== ATG12 knockout versus wild type in day-12 human NGN2-induced neurons ==

Induced neurons were made from H9 human embryonic stem cells by NGN2 expression and analysed at day 12. The comparison is between neurons from an ATG12 knockout line and wild-type neurons. ATG12 forms a conjugate with ATG5 that, together with ATG16L1, lipidates ATG8-family proteins, so without ATG12 cells cannot build autophagosomes and proteins normally cleared by autophagy accumulate.

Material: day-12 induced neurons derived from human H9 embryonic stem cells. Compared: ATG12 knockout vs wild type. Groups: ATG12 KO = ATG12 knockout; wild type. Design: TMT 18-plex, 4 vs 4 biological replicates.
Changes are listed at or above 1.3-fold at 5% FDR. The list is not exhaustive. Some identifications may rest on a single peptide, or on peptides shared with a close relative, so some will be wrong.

Of 4906 proteins compared, 75 were higher and 38 lower in “ATG12 KO” than in “wild type”.

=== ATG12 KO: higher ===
• CALCOCO1 Calcium-binding and coiled-coil domain-containing protein 1	8.6x
• PRKAR1A cAMP-dependent protein kinase type I-alpha regulatory subunit	4.1x
• GABARAPL2 Gamma-aminobutyric acid receptor-associated protein-like 2	3.5x
• CEP131 Centrosomal protein of 131 kDa	3.3x
• AKAP11 A-kinase anchor protein 11	3.1x
• DBI Acyl-CoA-binding protein	2.7x
• GABARAP Gamma-aminobutyric acid receptor-associated protein	2.5x
• TMSB10 Thymosin beta-10	2.3x
• TMSB15A Thymosin beta-15A	2.2x
• PRKACB cAMP-dependent protein kinase catalytic subunit beta	2x
• PCM1 Pericentriolar material 1 protein	1.9x
• PRKACA cAMP-dependent protein kinase catalytic subunit alpha	1.9x
• BPNT2 Golgi-resident adenosine 3',5'-bisphosphate 3'-phosphatase	1.8x
• MLLT11 Protein AF1q	1.8x
• TAX1BP1 Tax1-binding protein 1	1.7x
• IRGQ Immunity-related GTPase family Q protein	1.7x
• TM9SF4 Transmembrane 9 superfamily member 4	1.7x
• SYAP1 Synapse-associated protein 1	1.6x
• BASP1 Brain acid soluble protein 1	1.6x
• GOLPH3 Golgi phosphoprotein 3	1.6x
• REEP3 Receptor expression-enhancing protein 3	1.6x
• TMF1 TATA element modulatory factor	1.6x
• TNC Tenascin	1.6x
• RETREG3 Reticulophagy regulator 3	1.6x
• SQSTM1 Sequestosome-1	1.6x
• GOLM2 Protein GOLM2	1.5x
• ACAA1 3-ketoacyl-CoA thiolase, peroxisomal	1.5x
• GOLPH3L Golgi phosphoprotein 3-like	1.5x
• FABP3 Fatty acid-binding protein, heart	1.5x
• MYL6 Myosin light polypeptide 6	1.5x
• HSD17B4 Peroxisomal multifunctional enzyme type 2	1.5x
• PBXIP1 Pre-B-cell leukemia transcription factor-interacting protein 1	1.5x
• ABCD1 ATP-binding cassette sub-family D member 1	1.5x
• WDR45 WD repeat domain phosphoinositide-interacting protein 4	1.5x
• YIPF4 Protein YIPF4	1.4x
• HS2ST1 Heparan sulfate 2-O-sulfotransferase 1	1.4x
• PRUNE2 Protein prune homolog 2	1.4x
• NENF Neudesin	1.4x
• LAMTOR5 Ragulator complex protein LAMTOR5	1.4x
• FAM3C Protein FAM3C	1.4x
• JPT1 Jupiter microtubule associated homolog 1	1.4x
• RAB3D Ras-related protein Rab-3D	1.4x
• UNC45B Protein unc-45 homolog B	1.4x
• COX6B1 Cytochrome c oxidase subunit 6B1	1.4x
• SDF2 Stromal cell-derived factor 2	1.4x
• FAM91A1 Protein FAM91A1	1.4x
• DDHD2 Triacylglycerol hydrolase DDHD2	1.4x
• UMAD1 UBAP1-MVB12-associated (UMA)-domain containing protein 1	1.4x
• ACTG1 K7EM38_HUMAN Actin, cytoplasmic 2, N-terminally processed	1.4x
• SAR1A Small COPII coat GTPase SAR1A	1.4x
• SOD1 Superoxide dismutase [Cu-Zn]	1.4x
• ABCD3 ATP-binding cassette sub-family D member 3	1.3x
• GOLIM4 Golgi integral membrane protein 4	1.3x
• WDFY3 WD repeat and FYVE domain-containing protein 3	1.3x
• OSBPL3 Oxysterol-binding protein-related protein 3	1.3x
• PKM Pyruvate kinase PKM	1.3x
• CYB5A Cytochrome b5	1.3x
• INPP5K Inositol polyphosphate 5-phosphatase K	1.3x
• TM9SF2 Transmembrane 9 superfamily member 2	1.3x
• TRAF3 TNF receptor-associated factor 3	1.3x
• CPLX1 Complexin-1	1.3x
• FDXR NADPH:adrenodoxin oxidoreductase, mitochondrial	1.3x
• HSPB1 Heat shock protein beta-1	1.3x
• CPLX2 Complexin-2	1.3x
• CHM Rab proteins geranylgeranyltransferase component A 1	1.3x
• CIAO2A Cytosolic iron-sulfur assembly component 2A	1.3x
• PRKX cAMP-dependent protein kinase catalytic subunit PRKX	1.3x
• RBP1 Retinol-binding protein 1	1.3x
• PEA15 Astrocytic phosphoprotein PEA-15	1.3x
• TBC1D5 TBC1 domain family member 5	1.3x
• YIPF6 Protein YIPF6	1.3x
• TUBGCP6 Gamma-tubulin complex component 6	1.3x
• GLG1 Golgi apparatus protein 1	1.3x
• MYL6B Myosin light chain 6B	1.3x
• GAMT Guanidinoacetate N-methyltransferase	1.3x

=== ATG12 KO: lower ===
• ATG16L1 Autophagy-related protein 16-1	2.4x
• NTS Neurotensin/neuromedin N	2.1x
• RB1CC1 RB1-inducible coiled-coil protein 1	2x
• CRABP1 Cellular retinoic acid-binding protein 1	1.9x
• ATG5 Autophagy protein 5	1.9x
• PCSK1N ProSAAS	1.8x
• HMGA2 High mobility group protein HMGI-C	1.7x
• SOX3 Transcription factor SOX-3	1.7x
• LINGO1 Leucine-rich repeat and immunoglobulin-like domain-containing nogo receptor-interacting protein 1	1.6x
• CD200 OX-2 membrane glycoprotein	1.5x
• GRAMD1A Protein Aster-A	1.5x
• RAB2B Ras-related protein Rab-2B	1.5x
• RAB2A Ras-related protein Rab-2A	1.5x
• SHISA6 Protein shisa-6	1.5x
• FABP7 Fatty acid-binding protein, brain	1.5x
• SLC2A1 Solute carrier family 2, facilitated glucose transporter member 1	1.5x
• GOLGB1 Golgin subfamily B member 1	1.5x
• ANXA1 Annexin A1	1.5x
• VIM Vimentin	1.5x
• YAP1 Transcriptional coactivator YAP1	1.4x
• PLPPR3 Phospholipid phosphatase-related protein type 3	1.4x
• DES Desmin	1.4x
• PDXDC1 Pyridoxal-dependent decarboxylase domain-containing protein 1	1.4x
• VGF Neurosecretory protein VGF	1.4x
• ATP2B3 Plasma membrane calcium-transporting ATPase 3	1.4x
• DCP2 m7GpppN-mRNA hydrolase	1.4x
• NEGR1 Neuronal growth regulator 1	1.3x
• CRABP2 Cellular retinoic acid-binding protein 2	1.3x
• STX17 Syntaxin-17	1.3x
• MAP2 Microtubule-associated protein 2	1.3x
• ADGRG1 Adhesion G-protein coupled receptor G1	1.3x
• CXADR Coxsackievirus and adenovirus receptor	1.3x
• GLA Alpha-galactosidase A	1.3x
• TMEM132A Transmembrane protein 132A	1.3x
• SERPINI1 Neuroserpin	1.3x
• PTPRZ1 Receptor-type tyrosine-protein phosphatase zeta	1.3x
• KIF21B Kinesin-like protein KIF21B	1.3x
• GPM6A Neuronal membrane glycoprotein M6-a	1.3x

ATG5 and ATG16L1, which normally form a complex with ATG12, are reduced, as expected when their partner is missing. Accumulating proteins include autophagy receptors (CALCOCO1, SQSTM1, TAX1BP1), ATG8-family proteins (GABARAP, GABARAPL2) and the ER-phagy receptor RETREG3 (FAM134C), along with PKA regulatory subunit RIα and its anchor AKAP11. The knockout is a single clone, so some lower differentiation-related proteins such as SOX3, HMGA2, CRABP1 and vimentin may reflect clonal differences rather than autophagy loss.